Mus musculus Elongation factor 1-beta (Eef1b) (entries 1 to 283 of 567)

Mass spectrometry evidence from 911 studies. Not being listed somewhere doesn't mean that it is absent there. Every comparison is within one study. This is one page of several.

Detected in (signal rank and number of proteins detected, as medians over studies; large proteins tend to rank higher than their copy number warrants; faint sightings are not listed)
  Hepa 1-6 cells: #55 of 7800 (1 study)
  Ba/F3 cells: #65 of 4900 (3 studies, 60 to 110)
  Pfa1 embryonic fibroblasts: #43 of 1900 (1 study)
  Hoxb8 progenitor cells: #72 of 4800 (1 study)
  calvarial osteoblasts: #81 of 4800 (1 study)
  dorsal root ganglion: #110 of 7900 (3 studies, 100 to 430)
  Renca cells: #39 of 920 (1 study)
  activated T cells: #63 of 2300 (1 study)
  pluripotent stem cells: #110 of 7000 (1 study)
  intestinal smooth muscle: #43 of 960 (1 study)
  renal proximal tubule cells: #68 of 2000 (1 study)
  pancreatic cancer cells: #130 of 7100 (1 study)
  E0771 cells: #120 of 6000 (1 study)
  hippocampal CA pyramidal cell layer: #99 of 3800 (1 study)
  embryonic cerebral cortex: #130 of 6200 (2 studies, 120 to 140)
  BV-2 cells: #130 of 6000 (5 studies, 46 to 170)
  lung fibroblasts: #150 of 7100 (1 study)
  mammary tumor cells: #94 of 2800 (2 studies, 72 to 120)
  granulosa cells: #100 of 3200 (1 study)
  MEF cells: #130 of 5100 (1 study)
  head: #140 of 5800 (1 study)
  neuroblastoma tumor: #170 of 8200 (2 studies, 120 to 220)
  fetal liver HSPCs: #120 of 3800 (1 study)
  pancreas: #160 of 7000 (3 studies, 160 to 180)
  pancreatic epithelial cells: #140 of 5400 (1 study)
  NCU10K cells: #120 of 3600 (1 study)
  AML12 cells: #130 of 4100 (3 studies, 64 to 150)
  intestine: #180 of 7600 (3 studies, 110 to 320)
  dentate gyrus granule cell layer: #130 of 3700 (1 study)
  RAW264.7 cells (Mus musculus with Streptococcus suis): #110 of 2800 (1 study)
  BMA3.1A7 cells: #160 of 5500 (1 study)
  femur: #170 of 6200 (1 study)
  somites: #190 of 7500 (1 study)
  oocytes and preimplantation embryos: #110 of 2600 (1 study)
  lens: #120 of 3100 (2 studies, 60 to 190)
  CGR8 cells: #180 of 6000 (1 study)
  embryonic stem cells: #160 of 4900 (26 studies, middle half 90 to 220)
  LSK hematopoietic stem and progenitor cells: #89 of 1500 (1 study)
  Pfa1 cells: #150 of 4100 (1 study)
  Neuro-2a cells: #170 of 5200 (4 studies, 160 to 260)
  preCFU-E bone marrow progenitors: #160 of 4400 (1 study)
  mIMCD-3 cells: #170 of 5100 (2 studies, 68 to 280)
  IMG microglial cells: #210 of 7700 (2 studies, 210 to 220)
  anterior presomitic mesoderm: #210 of 7500 (1 study)
  MPC3 cells: #130 of 2500 (1 study)
  C2C12 cells: #200 of 6100 (2 studies, 82 to 310)
  ML-1 cells: #210 of 7000 (1 study)
  embryonic fibroblasts: #180 of 4800 (26 studies, middle half 140 to 330)
  NIH-3T3 cells: #170 of 4100 (10 studies, middle half 110 to 200)
  activated splenocytes: #180 of 5000 (1 study)
  pancreatic islets: #200 of 5500 (7 studies, 93 to 440)
  preMegE bone marrow progenitors: #180 of 4200 (1 study)
  forearm bone: #220 of 6400 (1 study)
  C2C12 myotubes: #170 of 3800 (3 studies, 130 to 590)
  iKras PDAC cells: #200 of 5100 (1 study)
  retinal progenitor cells: #200 of 4700 (1 study)
  RIL-175 cells: #130 of 1900 (1 study)
  gastruloids: #210 of 5000 (1 study)
  pelvis: #240 of 6100 (1 study)
  CT26 cells: #140 of 2100 (1 study)
  intestinal organoids: #210 of 4600 (3 studies, 150 to 320)
  pre-B cells: #170 of 3000 (2 studies, 150 to 180)
  KPK cells: #180 of 3700 (1 study)
  J774A.1 cells: #240 of 5900 (1 study)
  C2C12 myoblasts: #130 of 1700 (1 study)
  small cell lung cancer cells: #240 of 5700 (1 study)
  cytotoxic T cells: #260 of 6600 (5 studies, 210 to 350)
  round spermatids: #250 of 6100 (2 studies, 240 to 250)
  bEnd.3 cells: #240 of 5300 (2 studies, 160 to 310)
  Paneth cells: #220 of 4600 (1 study)
  cecal contents (microbial community with Mus musculus): #140 of 1800 (1 study)
  Paneth cells (Mus musculus with Salmonella enterica): #230 of 4600 (1 study)
  pancreatic beta cells: #180 of 2700 (2 studies, 160 to 190)
  spermatocytes: #280 of 7000 (1 study)
  LM3 cells: #260 of 5800 (1 study)
  embryo: #250 of 5400 (2 studies, 220 to 290)
  pericytes: #250 of 5000 (1 study)
  spermatogonia: #270 of 5900 (2 studies, 68 to 470)
  immortalized bone marrow-derived macrophages: #230 of 4400 (5 studies, 180 to 1400)
  hematopoietic progenitor cells: #290 of 6600 (1 study)
  GT1-7 cells: #220 of 3700 (1 study)
  adipose tissue: #290 of 6500 (1 study)
  posterior presomitic mesoderm: #310 of 7400 (1 study)
  ovary: #320 of 6900 (2 studies, 240 to 390)
  RAW264.7 cells: #240 of 3800 (6 studies, 160 to 300)
  blastocyst: #250 of 4200 (5 studies, 46 to 520)
  3T3-L1 adipocytes: #210 of 3000 (1 study)
  neural progenitor cells: #190 of 2400 (3 studies, 78 to 580)
  CD8+ T cells: #320 of 6500 (15 studies, middle half 190 to 420)
  blood progenitor cells: #360 of 8300 (1 study)
  stomach: #350 of 7700 (3 studies, 240 to 450)
  immortalized macrophages: #230 of 3400 (2 studies, 190 to 280)
  fibroblasts: #320 of 6400 (2 studies, 220 to 420)
  sublingual gland: #250 of 3900 (1 study)
  cardiac outflow tract: #320 of 6200 (1 study)
  skin fibroblasts: #300 of 5400 (1 study)
  AML cells: #300 of 5600 (1 study)
  mast cells: #330 of 6600 (1 study)
  cortical projection neurons: #160 of 1400 (1 study)
  hepatoma cells: #380 of 8600 (1 study)
  bone marrow: #220 of 2600 (5 studies, 180 to 700)
  MutuDC cells: #340 of 6400 (1 study)
  Th17 cells: #280 of 4600 (2 studies, 200 to 380)
  astrocytes: #350 of 6800 (2 studies, 310 to 390)
  Hoxb8-derived macrophages: #300 of 5100 (2 studies, 260 to 350)
  B16-F10 cells: #370 of 7400 (1 study)
  intestinal epithelial cells: #370 of 7300 (1 study)
  calvaria: #300 of 4600 (1 study)
  thymus: #390 of 7800 (3 studies, 270 to 530)
  cecal submucosal edema: #200 of 2100 (1 study)
  leukemia stem cells: #350 of 6100 (2 studies, 260 to 440)
  kidney medullary cells: #290 of 4200 (1 study)
  spleen T cells: #260 of 3300 (1 study)
  forebrain excitatory neurons: #310 of 4700 (1 study)
  small intestine: #330 of 5200 (3 studies, 330 to 830)
  inhibitory forebrain neurons: #280 of 3800 (1 study)
  tenocytes: #360 of 6200 (1 study)
  MII oocytes: #330 of 5200 (3 studies, 320 to 580)
  Hoxb8-derived neutrophils: #290 of 3900 (1 study)
  cortical GFP-negative cells: #290 of 3900 (2 studies, 280 to 300)
  brainstem: #330 of 5000 (2 studies, 290 to 380)
  activated B cells: #410 of 7800 (2 studies, 240 to 590)
  CD4+ T cells: #370 of 6100 (9 studies, middle half 290 to 540)
  natural killer cells: #320 of 4600 (2 studies, 310 to 330)
  submandibular gland: #300 of 3900 (1 study)
  intestinal crypts: #290 of 3800 (2 studies, 100 to 490)
  neural stem cells: #290 of 3600 (4 studies, 44 to 510)
  cancer-associated fibroblasts: #360 of 5500 (1 study)
  kidney glomerulus: #460 of 8800 (1 study)
  cultured microglia: #410 of 7000 (1 study)
  TtT/GF cells: #220 of 2000 (1 study)
  intestinal crypt (Paneth cell-enriched): #160 of 1000 (1 study)
  NSC-34 cells: #400 of 6300 (1 study)
  microglia: #360 of 5200 (9 studies, middle half 330 to 400)
  primary myoblasts: #360 of 5000 (2 studies, 230 to 480)
  full-grown oocytes: #230 of 2200 (1 study)
  tail tendon: #240 of 2300 (1 study)
  γδT17 cells: #400 of 6100 (1 study)
  large intestine: #450 of 7300 (1 study)
  spleen: #420 of 6300 (12 studies, middle half 370 to 490)
  CLU177 cells: #340 of 4100 (1 study)
  intestinal dendritic cells: #130 of 580 (1 study)
  epididymal white adipose tissue: #360 of 4600 (4 studies, 270 to 600)
  N9 microglia: #430 of 6300 (1 study)
  reticulocytes: #240 of 2000 (1 study)
  MC3T3 cells: #120 of 480 (1 study)
  paw skin: #460 of 6900 (2 studies, 370 to 560)
  hematopoietic stem cells: #220 of 1500 (3 studies, 170 to 410)
  Y1 cells: #330 of 3400 (1 study)
  muscle satellite cells: #300 of 2700 (1 study)
  jejunum: #350 of 3600 (3 studies, 250 to 590)
  peritoneal macrophages: #480 of 6800 (1 study)
  cortical astrocytes: #370 of 3900 (2 studies, 130 to 610)
  KP-1 cells: #360 of 3600 (1 study)
  muscle stem cells: #460 of 5900 (2 studies, 140 to 780)
  bone marrow-derived macrophages: #360 of 3600 (13 studies, middle half 280 to 490)
  small intestine epithelium: #400 of 4200 (2 studies, 380 to 410)
  late 2-cell embryo: #440 of 5200 (2 studies, 260 to 620)
  late 1-cell embryo: #440 of 5200 (2 studies, 280 to 610)
  neural retina: #490 of 6200 (2 studies, 390 to 580)
  B cells: #490 of 6000 (3 studies, 300 to 1100)
  prostate: #350 of 3100 (2 studies)
  cortical neurons: #440 of 4900 (9 studies, middle half 240 to 520)
  splenic CD4+ T cells: #260 of 1700 (1 study)
  gonadal white adipocytes: #560 of 7600 (1 study)
  prefrontal cortex: #490 of 5600 (4 studies, 320 to 570)
  skin: #340 of 2600 (4 studies, 170 to 740)
  testis: #510 of 5900 (7 studies, 110 to 1000)
  marginal zone B cells: #460 of 4900 (1 study)
  splenic marginal zone B cells: #460 of 4900 (1 study)
  subcutaneous white adipose tissue: #520 of 6100 (3 studies, 360 to 530)
  ileum: #400 of 3600 (2 studies, 320 to 480)
  muscle-tendon junction: #400 of 3400 (1 study)
  lymph node T cells: #570 of 7000 (1 study)
  cerebellum: #400 of 3400 (11 studies, middle half 280 to 680)
  T cells: #480 of 5100 (4 studies, 180 to 1100)
  pancreatic cancer organoids: #490 of 5100 (1 study)
  spinal cord: #390 of 3300 (6 studies, 340 to 920)
  neocortex: #490 of 5100 (1 study)
  hepatocytes: #560 of 6600 (3 studies, 270 to 560)
  intestinal villus: #220 of 1000 (1 study)
  back skin: #420 of 3600 (1 study)
  gonadal adipose tissue: #570 of 6400 (1 study)
  splenic red pulp macrophages: #570 of 6400 (1 study)
  reprogrammed hepatocytes: #440 of 3800 (1 study)
  forepaw: #420 of 3500 (1 study)
  embryo head: #610 of 7400 (1 study)
  MIN6 cells: #540 of 5600 (2 studies, 310 to 770)
  proximal colon: #560 of 5900 (1 study)
  LLC cells: #540 of 5500 (1 study)
  lymph node fibroblastic reticular cells: #390 of 2800 (1 study)
  PMJ2-R cells: #140 of 370 (1 study)
  induced regulatory T cells: #460 of 3800 (1 study)
  morula: #370 of 2400 (4 studies, 74 to 590)
  colon: #440 of 3300 (12 studies, middle half 340 to 510)
  brain endothelial cells: #460 of 3700 (6 studies, 150 to 1800)
  bone marrow stromal cells: #220 of 800 (1 study)
  cecum: #500 of 4200 (1 study)
  liver: #510 of 4500 (94 studies, middle half 370 to 700)
  distal colon: #590 of 6000 (1 study)
  colon epithelial cells: #540 of 4700 (5 studies, 120 to 1200)
  spinal cord neural stem cells: #570 of 5400 (1 study)
  cortico-hippocampal neurons: #490 of 3800 (1 study)
  oocytes: #420 of 2800 (6 studies, 71 to 720)
  olfactory bulb: #460 of 3200 (2 studies, 440 to 490)
  cardiomyocytes: #610 of 5500 (3 studies, 480 to 1500)
  bone marrow neutrophils: #520 of 4000 (3 studies, 340 to 1400)
  monocytic MDSCs: #360 of 1900 (1 study)
  saliva: #440 of 2700 (1 study)
  peripheral nerve: #450 of 2900 (1 study)
  T-cell blasts: #540 of 4100 (1 study)
  primary neurons: #600 of 5000 (2 studies, 340 to 860)
  Hoxb8-FL cells: #440 of 2600 (1 study)
  trachea: #310 of 1300 (1 study)
  hippocampal neurons: #750 of 7300 (2 studies, 280 to 1200)
  lung: #650 of 5400 (20 studies, middle half 460 to 1000)
  podocytes: #650 of 5500 (2 studies, 500 to 810)
  bone marrow-derived macrophages (Mus musculus with Mycobacterium avium): #410 of 2100 (1 study)
  cerebral cortex: #610 of 4800 (14 studies, middle half 440 to 840)
  bone marrow pro/pre-B cells: #580 of 4200 (1 study)
  preosteoclasts: #660 of 5600 (1 study)
  spleen B cells: #690 of 5900 (2 studies, 670 to 710)
  left ventricle: #620 of 4700 (6 studies, 450 to 1700)
  thalamus: #650 of 5200 (2 studies, 520 to 780)
  MH22a cells: #730 of 6300 (1 study)
  seminal vesicle: #220 of 560 (1 study)
  spinal cord stem cell cultures: #650 of 4900 (1 study)
  humerus: #150 of 240 (1 study)
  lineage-negative bone marrow cells: #600 of 4000 (1 study)
  colon (Mus musculus with Citrobacter rodentium): #660 of 4700 (1 study)
  brain: #680 of 5000 (44 studies, middle half 460 to 960)
  thoracic aorta: #860 of 7900 (1 study)
  hypothalamus: #600 of 3900 (9 studies, middle half 530 to 670)
  right ventricle: #670 of 4800 (4 studies, 460 to 870)
  myeloid-derived suppressor cells: #180 of 340 (1 study)
  2-cell embryo: #420 of 1800 (2 studies, 300 to 540)
  8-cell embryo: #420 of 1900 (4 studies, 240 to 600)
  1-cell embryo: #440 of 2000 (2 studies, 290 to 590)
  spinal cord macrophages: #900 of 8400 (1 study)
  skeletal muscle: #560 of 3200 (15 studies, middle half 450 to 690)
  ventral tegmental area: #560 of 3200 (1 study)
  kidney abscess (Mus musculus with Staphylococcus aureus): #450 of 2100 (1 study)
  bone marrow-derived dendritic cells: #530 of 2900 (2 studies, 330 to 730)
  blood basophils: #600 of 3700 (1 study)
  brown adipose tissue: #620 of 3800 (10 studies, middle half 560 to 780)
  4-cell embryo: #420 of 1700 (4 studies, 270 to 590)
  extensor digitorum longus muscle: #590 of 3400 (2 studies, 540 to 640)
  lung neutrophils: #650 of 4000 (2 studies, 420 to 870)
  glomerulus: #670 of 4200 (5 studies, 190 to 1700)
  soleus muscle: #620 of 3500 (8 studies, middle half 480 to 710)
  hippocampus: #670 of 4100 (44 studies, middle half 580 to 1000)
  frontal cortex: #560 of 2800 (2 studies, 520 to 590)
  dentate gyrus: #650 of 3800 (2 studies, 400 to 900)
  cortical cultures: #540 of 2700 (2 studies, 140 to 950)
  cochlea: #380 of 1300 (1 study)
  gastrocnemius muscle: #620 of 3400 (5 studies, 490 to 980)
  colonic mucus: #420 of 1500 (1 study)
  corpus callosum: #760 of 5100 (2 studies, 480 to 1000)
  aorta: #640 of 3600 (5 studies, 460 to 920)
  midbrain: #770 of 5100 (1 study)
  cortex: #630 of 3400 (4 studies, 280 to 1200)
  diaphragm: #850 of 6100 (1 study)
  B16 cells: #820 of 5600 (1 study)
  ileum (Mus musculus with Schistosoma mansoni): #360 of 1100 (1 study)
  peritoneal exudate cells: #760 of 4700 (1 study)
  visceral adipose tissue: #880 of 6300 (2 studies, 730 to 1000)
  heart: #640 of 3400 (36 studies, middle half 500 to 800)
  osteoclasts: #650 of 3400 (1 study)
  heart left ventricle: #670 of 3500 (6 studies, 180 to 2900)
  retina: #620 of 3100 (15 studies, middle half 480 to 840)
  macrophages: #830 of 5500 (2 studies, 320 to 1300)
  lung tumor: #820 of 5000 (2 studies, 660 to 970)
  kidney: #820 of 5100 (27 studies, middle half 680 to 930)
  forebrain: #810 of 4700 (2 studies, 550 to 1100)
  medial forebrain bundle: #460 of 1500 (1 study)
  muscle: #710 of 3500 (2 studies, 610 to 810)
  kidney tubules: #930 of 6100 (2 studies, 930 to 940)
  tibialis anterior muscle: #540 of 2000 (3 studies, 450 to 720)
  liver sinusoidal endothelial cells: #980 of 6500 (1 study)
  rectus femoris muscle: #630 of 2700 (1 study)
  cultured hippocampal neurons: #810 of 4400 (1 study)
  colon epithelium (Mus musculus with Citrobacter rodentium): #960 of 6300 (1 study)
  sciatic nerve: #900 of 5500 (6 studies, 490 to 1200)